## Homo sapiens EIF3E, Eukaryotic translation initiation factor 3 subunit E [P60228] (entries 1 to 289 of 1158)

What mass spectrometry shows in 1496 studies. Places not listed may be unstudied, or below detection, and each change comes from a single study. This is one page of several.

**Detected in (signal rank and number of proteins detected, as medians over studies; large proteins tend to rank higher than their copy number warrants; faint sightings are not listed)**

- MDA-MB-231-LM2 cells — no. 210 of 5600 (1 study)
- SaOS-2 cells — no. 280 of 7000 (1 study)
- bladder cancer cell lines — no. 230 of 4900 (1 study)
- IMR-90 cells — no. 290 of 7500 (1 study)
- OV81.2 cells — no. 300 of 7200 (1 study)
- A549 cells (Homo sapiens with Simian adenovirus Y25 with Severe acute respiratory syndrome coronavirus 2) — no. 300 of 6400 (1 study)
- HEK293 Flp-In cells — no. 370 of 8400 (1 study)
- Flp-In T-REx 293 cells — no. 370 of 8300 (1 study)
- K029A cells — no. 330 of 6600 (1 study)
- OECM-1 cells — no. 340 of 6700 (1 study)
- placental villi — no. 240 of 3200 (1 study)
- placenta barrier model — no. 350 of 7000 (1 study)
- MFM223 and MDA-MB-231 cells — no. 360 of 6900 (1 study)
- lymphoma cell lines — no. 410 of 9100 (1 study)
- Flp-In 293 cells — no. 380 of 7700 (1 study)
- tumor pericytes — no. 330 of 5600 (1 study)
- HFFF-TERT fibroblasts (Homo sapiens with human cytomegalovirus) — no. 340 of 5800 (1 study)
- LM2 cells — no. 390 of 7400 (1 study)
- A549 cells (Homo sapiens with Human adenovirus C serotype 5) — no. 350 of 5600 (1 study)
- trophectoderm-like cells — no. 440 of 8600 (1 study)
- EOL-1 cells — no. 360 of 5900 (1 study)
- AC16 cells — no. 390 of 6500 (2 studies, 380 to 400)
- 1321N1 cells — no. 500 of 11000 (1 study)
- limbal epithelial stem cells — no. 310 of 4100 (1 study)
- EGI-1 cells — no. 370 of 5800 (1 study)
- cultured cancer cells — no. 450 of 8300 (1 study)
- T-REx-293 cells — no. 420 of 7100 (2 studies, 380 to 460)
- giant cell tumor of bone cells — no. 420 of 7000 (1 study)
- LS1034 cells — no. 440 of 7900 (1 study)
- olfactory neuroepithelial cells — no. 270 of 2900 (1 study)
- NALM-6 cells — no. 460 of 8100 (1 study)
- A549-ACE2 cells — no. 380 of 5700 (3 studies, 380 to 570)
- naive pluripotent stem cells — no. 340 of 4300 (1 study)
- liver sinusoidal endothelial cells — no. 430 of 6800 (1 study)
- Mast97 cells — no. 490 of 8700 (1 study)
- MCF7 and T47D cells — no. 450 of 7400 (1 study)
- A549-ACE2 cells (Homo sapiens with Severe acute respiratory syndrome coronavirus 2) — no. 400 of 5700 (3 studies, 390 to 620)
- Merkel cell carcinoma xenograft tumor (Homo sapiens with Mus musculus) — no. 540 of 11000 (1 study)
- HAP1 cells — no. 440 of 7000 (12 studies, middle half 380 to 520)
- urothelial tumoroids — no. 320 of 3800 (1 study)
- breast cell lines — no. 260 of 2300 (1 study)
- LS180 cells — no. 560 of 11000 (1 study)
- cultured adipocytes — no. 420 of 6000 (1 study)
- SK-MEL-147 cells — no. 480 of 8000 (1 study)
- urothelial tumor cells — no. 330 of 3700 (1 study)
- osteosarcoma cells — no. 460 of 7100 (1 study)
- A673 cells — no. 420 of 5900 (2 studies, 400 to 430)
- gastric tumor tissue — no. 210 of 1500 (1 study)
- cervical squamous cell carcinoma cells — no. 430 of 6300 (1 study)
- induced pluripotent stem cells — no. 450 of 7000 (20 studies, middle half 350 to 550)
- urothelial cells (Homo sapiens with BK polyomavirus) — no. 470 of 7500 (1 study)
- iPS cells — no. 320 of 3400 (5 studies, 250 to 730)
- UM-UC-3 cells — no. 350 of 4100 (2 studies, 280 to 420)
- MEL202 R625G-DEG cells — no. 490 of 7900 (1 study)
- mesangial cells — no. 460 of 6800 (1 study)
- KM12C cells — no. 450 of 6800 (1 study)
- QBI-293 cells — no. 460 of 7000 (1 study)
- A431 cells — no. 440 of 6200 (4 studies, 330 to 590)
- HFFF-TERT fibroblasts (Homo sapiens with Human betaherpesvirus 5) — no. 470 of 7000 (2 studies, 350 to 580)
- KM12SM cells — no. 460 of 6700 (1 study)
- hESC-derived organoids — no. 480 of 7200 (1 study)
- KG-1 cells — no. 440 of 6000 (1 study)
- TEX cells — no. 460 of 6800 (1 study)
- B-ALL cells — no. 240 of 1800 (1 study)
- HCT116 cells — no. 410 of 5100 (34 studies, middle half 350 to 520)
- DU145 cells — no. 450 of 6200 (2 studies, 310 to 590)
- low-grade serous ovarian cancer cells — no. 330 of 3400 (1 study)
- CD4+ CAR-T cells — no. 420 of 5100 (1 study)
- LUHMES cells — no. 400 of 4700 (2 studies, 310 to 490)
- SUM159PT cells — no. 440 of 5600 (5 studies, 290 to 510)
- LN-229 cells — no. 310 of 2900 (1 study)
- glioma stem cells — no. 500 of 7000 (3 studies, 320 to 830)
- N/TERT keratinocytes — no. 410 of 4700 (1 study)
- bone marrow mesenchymal stem cells — no. 440 of 5500 (2 studies)
- SCC61 cells — no. 340 of 3300 (1 study)
- SK-MEL-2 cells — no. 480 of 6600 (1 study)
- Ewing sarcoma xenograft tumors (Homo sapiens with Mus musculus) — no. 450 of 5600 (1 study)
- lymphoblastoid cells — no. 360 of 3600 (2 studies, 200 to 510)
- Panc-1 cells — no. 450 of 5600 (8 studies, middle half 420 to 500)
- colon cancer cells — no. 470 of 6100 (1 study)
- KBM-7 cells — no. 520 of 7500 (1 study)
- SK-N-BE(2) cells (Homo sapiens with Human alphaherpesvirus 3) — no. 450 of 5600 (1 study)
- hematopoietic stem cells — no. 360 of 3500 (1 study)
- MAST109 cells — no. 570 of 8700 (1 study)
- SNU-C5 cells (Homo sapiens with Escherichia coli) — no. 580 of 9100 (1 study)
- KCNR cells — no. 570 of 8700 (1 study)
- urothelial cells — no. 530 of 7500 (1 study)
- retinal pigment epithelium — no. 520 of 7100 (1 study)
- LN-18 cells — no. 290 of 2300 (1 study)
- SK-N-BE(2) cells — no. 500 of 6600 (2 studies, 490 to 500)
- ERα-CALUX cells — no. 420 of 4700 (1 study)
- H4 neuroglioma cells — no. 360 of 3500 (1 study)
- BLM cells — no. 540 of 7700 (1 study)
- CD8+ CAR-T cells — no. 500 of 6400 (1 study)
- OE19 cells — no. 360 of 3200 (1 study)
- OCI-AML5 cells — no. 480 of 5900 (1 study)
- pluripotent stem cells — no. 470 of 5600 (1 study)
- PLB-985 cells — no. 490 of 5900 (1 study)
- fibroblasts (Homo sapiens with Murine respirovirus) — no. 540 of 7300 (1 study)
- Burkitt lymphoma tumor — no. 440 of 4900 (1 study)
- PL-21 cells — no. 480 of 5700 (1 study)
- A375R cells — no. 480 of 5600 (1 study)
- SNU-C5 cells — no. 570 of 8000 (1 study)
- HBEC3-KT cells — no. 440 of 4600 (1 study)
- SW1463 cells — no. 590 of 8600 (1 study)
- ovarian clear cell carcinoma cells — no. 500 of 6100 (1 study)
- THP-1 cells (Homo sapiens with Semliki Forest virus) — no. 450 of 4900 (1 study)
- gastric tumor tissue immune cells — no. 260 of 1600 (1 study)
- trophoblast stem cells — no. 470 of 5200 (2 studies, 410 to 530)
- LX-2 cells — no. 560 of 7300 (2 studies, 480 to 630)
- iPSC-derived neuronal cells — no. 570 of 7600 (1 study)
- BJ-5ta cells — no. 530 of 6400 (1 study)
- ACH-3P cells — no. 340 of 2600 (1 study)
- A1847 cells — no. 440 of 4400 (1 study)
- HCCLM3 cells — no. 500 of 5800 (1 study)
- 143B cells — no. 440 of 4500 (1 study)
- JeKo-1 cells — no. 490 of 5500 (1 study)
- SW480 cells — no. 540 of 6500 (9 studies, middle half 520 to 630)
- embryo — no. 230 of 1200 (1 study)
- SK-MEL-28 cells — no. 560 of 7000 (2 studies, 500 to 620)
- vertebra bone marrow — no. 490 of 5400 (1 study)
- EA.hy926 cells — no. 590 of 7900 (2 studies, 400 to 790)
- U251 cells — no. 490 of 5400 (3 studies, 430 to 650)
- HEK293 cells — no. 490 of 5400 (53 studies, middle half 390 to 620)
- HT-1080 cells — no. 480 of 5000 (5 studies, 280 to 600)
- SD-1 cells — no. 510 of 5700 (1 study)
- MV4-11 cells — no. 540 of 6300 (6 studies, 390 to 710)
- HFF-1 cells (Homo sapiens with Human betaherpesvirus 5) — no. 480 of 5100 (1 study)
- RKO cells — no. 490 of 5200 (9 studies, middle half 420 to 580)
- A549 cells (Homo sapiens with Influenza B virus) — no. 500 of 5300 (1 study)
- hTERT RPE-1 cells — no. 580 of 7100 (3 studies, 420 to 910)
- endothelial cells — no. 450 of 4300 (1 study)
- high-grade glioma — no. 470 of 4600 (1 study)
- HFFF2 cells (Homo sapiens with Human betaherpesvirus 5) — no. 570 of 6800 (1 study)
- A549 cells (Homo sapiens with Influenza A virus) — no. 580 of 7100 (4 studies, 420 to 1500)
- pericytes — no. 560 of 6500 (1 study)
- triple-negative breast cancer cells — no. 330 of 2300 (1 study)
- A375 cells — no. 520 of 5600 (16 studies, middle half 380 to 630)
- MelJuSo cells — no. 500 of 5000 (2 studies, 470 to 520)
- HEK293T cells — no. 510 of 5200 (47 studies, middle half 370 to 640)
- WPMY-1 cells — no. 390 of 3100 (1 study)
- dermal lymphatic endothelial cells — no. 480 of 4600 (1 study)
- OVCAR-8 cells — no. 550 of 6000 (3 studies, 480 to 790)
- HPB-ALL cells — no. 400 of 3200 (1 study)
- Kasumi-1 cells — no. 470 of 4500 (3 studies, 360 to 620)
- HFFF-TERT fibroblasts (Homo sapiens with Vaccinia virus) — no. 590 of 6900 (2 studies, 510 to 670)
- SET-2 cells — no. 550 of 5900 (1 study)
- fibroblasts (Homo sapiens with human cytomegalovirus) — no. 580 of 6600 (1 study)
- imBMEP-A cells — no. 420 of 3500 (1 study)
- OKF6/TERT1 cells — no. 460 of 4100 (1 study)
- SIG-M5 cells — no. 550 of 5800 (1 study)
- brain microvascular endothelial cells — no. 500 of 4900 (5 studies, 390 to 860)
- pancreatic stellate cells — no. 470 of 4200 (1 study)
- UT-7 cells — no. 550 of 5900 (1 study)
- fibroblasts — no. 550 of 5700 (6 studies, 500 to 1000)
- NCI-H23 cells — no. 540 of 5400 (2 studies, 410 to 670)
- colorectal cancer organoids — no. 500 of 4600 (4 studies, 290 to 1400)
- neural stem cells — no. 670 of 8400 (2 studies, 410 to 930)
- Huh7 cells (Homo sapiens with SARS coronavirus) — no. 590 of 6500 (1 study)
- Patu-T cells — no. 380 of 2800 (1 study)
- Ramos cells — no. 490 of 4500 (5 studies, 370 to 590)
- LS174T cells — no. 500 of 4700 (2 studies, 500 to 510)
- OCI-Ly1 cells — no. 660 of 7900 (1 study)
- NCI-H1975 cells — no. 550 of 5500 (2 studies, 430 to 660)
- HFFF-TERT fibroblasts — no. 610 of 6900 (2 studies, 500 to 730)
- T2 cells — no. 510 of 4700 (1 study)
- SKM-1 cells — no. 580 of 6000 (1 study)
- activated CD4+ T cells — no. 440 of 3400 (1 study)
- renal proximal tubular epithelial cells (Homo sapiens with BK polyomavirus) — no. 650 of 7500 (1 study)
- dermal microvascular endothelial cells — no. 610 of 6700 (2 studies, 470 to 760)
- AML cells — no. 570 of 5800 (4 studies, 360 to 1700)
- MDA-MB-231 cells — no. 480 of 4200 (39 studies, middle half 410 to 650)
- HPNE cells — no. 530 of 4900 (1 study)
- PSN1 cells — no. 710 of 8900 (1 study)
- SKOV3-IP1 cells — no. 600 of 6300 (1 study)
- ML-2 cells — no. 580 of 5800 (1 study)
- VM-Cub-1 cells — no. 370 of 2400 (1 study)
- ES-2 cells — no. 530 of 4800 (1 study)
- PEER cells — no. 440 of 3400 (1 study)
- Huh1 cells — no. 580 of 5900 (2 studies, 580 to 590)
- osteoblasts — no. 640 of 7100 (1 study)
- U1 cells (Homo sapiens with Human immunodeficiency virus 1) — no. 610 of 6400 (1 study)
- placental villi (Homo sapiens with Zika virus) — no. 430 of 3200 (1 study)
- U2OS cells — no. 530 of 4800 (20 studies, middle half 380 to 660)
- trophectoderm stem cells — no. 420 of 3000 (1 study)
- pelvis bone marrow — no. 570 of 5500 (1 study)
- skin-derived mast cells — no. 490 of 4100 (1 study)
- low-density neutrophils — no. 440 of 3200 (1 study)
- LPS141 cells — no. 630 of 6600 (1 study)
- OCI-AML2 cells — no. 560 of 5200 (2 studies, 540 to 580)
- HFF-1 cells — no. 530 of 4700 (4 studies, 460 to 650)
- RT-112 cells — no. 400 of 2600 (2 studies, 320 to 480)
- SUIT-2.028 cells — no. 330 of 1700 (1 study)
- renal proximal tubular epithelial cells — no. 680 of 7500 (1 study)
- KG-1a cells — no. 610 of 6000 (1 study)
- HEL cells — no. 580 of 5500 (1 study)
- A549 cells — no. 620 of 6200 (32 studies, middle half 500 to 730)
- MDA-MB-468 cells — no. 590 of 5600 (5 studies, 360 to 760)
- DKFZ-BT40 cells — no. 590 of 5600 (1 study)
- HL-60 cells — no. 530 of 4600 (6 studies, 130 to 1800)
- Expi293F cells — no. 460 of 3400 (1 study)
- gingival fibroblasts (Homo sapiens with Human alphaherpesvirus 1) — no. 570 of 5200 (1 study)
- memory T cells — no. 590 of 5500 (1 study)
- SEM cells — no. 710 of 8100 (1 study)
- A549-ACE2 cells (Homo sapiens with Severe acute respiratory syndrome-related coronavirus) — no. 600 of 5700 (1 study)
- embryonic stem cells — no. 670 of 7100 (6 studies, 390 to 880)
- iPSC-derived cardiac cells — no. 660 of 6800 (1 study)
- A2780 cells — no. 620 of 6100 (4 studies, 370 to 1300)
- PC-3 cells — no. 610 of 5800 (10 studies, middle half 440 to 750)
- WM239A cells — no. 680 of 7200 (1 study)
- MIA PaCa-2 cells — no. 570 of 5100 (13 studies, middle half 520 to 680)
- HepAD38 cells — no. 530 of 4400 (1 study)
- A431/CCKBR cells — no. 480 of 3500 (1 study)
- Mono-Mac-6 cells — no. 620 of 6000 (1 study)
- MNT-1 cells — no. 610 of 5800 (2 studies, 410 to 820)
- MM6 cells — no. 630 of 5900 (1 study)
- SQ20B cells — no. 460 of 3200 (1 study)
- intestinal epithelial cell monolayers — no. 610 of 5500 (1 study)
- U-87 MG cells — no. 590 of 5200 (4 studies, 190 to 740)
- THP-1 macrophages (Homo sapiens with Vaccinia virus) — no. 700 of 7200 (1 study)
- GP2d cells — no. 650 of 6200 (1 study)
- 293T cells (Homo sapiens with Severe acute respiratory syndrome coronavirus 2) — no. 720 of 7600 (1 study)
- intrahepatic cholangiocarcinoma cell lines — no. 420 of 2700 (1 study)
- NCI-H1650 cells — no. 480 of 3300 (1 study)
- SeAx cells — no. 480 of 3500 (1 study)
- SNU-423 cells — no. 670 of 6600 (1 study)
- NCI-H1568 cells — no. 700 of 7200 (1 study)
- MOLM-13 cells — no. 570 of 4800 (4 studies, 400 to 2500)
- brain endothelial cells — no. 760 of 8500 (1 study)
- OPM-2 cells — no. 750 of 8100 (1 study)
- SUIT-2 cells — no. 400 of 2300 (2 studies, 360 to 430)
- SW1990 cells — no. 700 of 7000 (1 study)
- HEL92.1.7 cells — no. 640 of 5800 (1 study)
- ACHN cells — no. 490 of 3400 (1 study)
- RD cells (Homo sapiens with Enterovirus A71) — no. 430 of 2600 (1 study)
- H9 embryonic stem cells — no. 570 of 4600 (1 study)
- COR-L24 cells — no. 780 of 8500 (1 study)
- organotypic epidermis — no. 690 of 6700 (1 study)
- 293T cells — no. 620 of 5400 (2 studies, 520 to 720)
- SH-SY5Y cells — no. 710 of 7100 (16 studies, middle half 570 to 810)
- NT2-D1 cells — no. 590 of 4800 (1 study)
- U937 cells — no. 620 of 5400 (6 studies, 440 to 1100)
- JSQ-3 cells — no. 480 of 3300 (1 study)
- CD34+ bone marrow cells — no. 540 of 4100 (1 study)
- Caco-2 cells — no. 570 of 4500 (7 studies, 440 to 2100)
- RS4;11 cells — no. 650 of 5800 (1 study)
- cancer cell lines — no. 710 of 6900 (2 studies, 530 to 890)
- DLD-1 cells — no. 550 of 4200 (8 studies, middle half 480 to 620)
- keratinocytes — no. 550 of 4100 (6 studies, 440 to 930)
- H1299 cells — no. 740 of 7300 (3 studies, 440 to 840)
- maternal-fetal contact region — no. 300 of 1200 (1 study)
- LOUCY cells — no. 520 of 3600 (1 study)
- cholangiocytes — no. 750 of 7500 (1 study)
- CCRF-CEM cells — no. 530 of 3600 (1 study)
- synovial membrane — no. 730 of 7000 (1 study)
- bronchial epithelial cells (Homo sapiens with Severe acute respiratory syndrome coronavirus 2) — no. 640 of 5400 (1 study)
- peripheral blood leukemia cells — no. 660 of 5600 (3 studies, 640 to 720)
- MD55A3 cells — no. 770 of 7700 (1 study)
- MOLT-16 cells — no. 510 of 3400 (1 study)
- LNCaP AI cells — no. 720 of 6700 (1 study)
- Caki-2 cells — no. 500 of 3300 (1 study)
- iPSC-derived podocytes — no. 520 of 3400 (1 study)
- AML blasts — no. 670 of 5800 (2 studies)
- D283 Med cells — no. 870 of 9600 (1 study)
- bronchial epithelial cells (Homo sapiens with Severe acute respiratory syndrome-related coronavirus) — no. 650 of 5400 (1 study)
- enteroids — no. 710 of 6300 (1 study)
- SW620 cells — no. 630 of 5000 (6 studies, 390 to 1100)
- Calu-3 cells (Homo sapiens with Severe acute respiratory syndrome coronavirus 2) — no. 770 of 7400 (4 studies, 640 to 1100)
- jejunal enteroids — no. 730 of 6700 (1 study)
- A-498 cells — no. 650 of 5300 (2 studies, 540 to 770)
- ChiPS4 cells — no. 560 of 3900 (1 study)
- HMy2.C1R cells — no. 790 of 7700 (1 study)
- ALL-SIL cells — no. 510 of 3300 (1 study)
- JHOC-5 cells — no. 740 of 6900 (2 studies, 700 to 790)
- HFF-1 cells (Homo sapiens with Monkeypox virus) — no. 490 of 3000 (1 study)
- T47D cells — no. 590 of 4300 (8 studies, middle half 440 to 830)
- Hs 766T cells — no. 440 of 2400 (2 studies, 390 to 490)
- prostate cancer organoids — no. 760 of 7100 (1 study)
- A549-hACE2 cells (Homo sapiens with Severe acute respiratory syndrome coronavirus 2) — no. 740 of 6700 (1 study)
- rectal cancer — no. 570 of 4000 (1 study)
- Huh7 cells — no. 750 of 6900 (13 studies, middle half 670 to 950)
- OE33 cells — no. 610 of 4600 (2 studies, 220 to 1000)
- transplanted colon organoids — no. 620 of 4700 (1 study)
- KMS-34 cells — no. 620 of 4700 (1 study)
- kidney tubular epithelial cells — no. 870 of 9200 (1 study)
- Tig120 fibroblasts — no. 540 of 3500 (1 study)
- pancreatic duct-like organoids — no. 660 of 5200 (2 studies, 640 to 680)
- NCI-H2030 cells — no. 690 of 5600 (2 studies, 660 to 710)
- Jurkat cells — no. 690 of 5600 (19 studies, middle half 560 to 800)